3beta-Hydroxy-5-cholenoic acid

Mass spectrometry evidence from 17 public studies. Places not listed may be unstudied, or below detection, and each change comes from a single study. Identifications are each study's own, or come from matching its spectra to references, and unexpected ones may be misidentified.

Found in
• blood plasma (Homo sapiens) [10 studies]
• blood serum (Homo sapiens) [4 studies]
• feces (Homo sapiens) [2 studies]
• blood serum (Homo sapiens with Plasmodium falciparum) [1 study]
• colon contents (Mus musculus) [1 study]
• cecal contents (Mus musculus) [1 study]
• feces (microbial community with Homo sapiens) [1 study]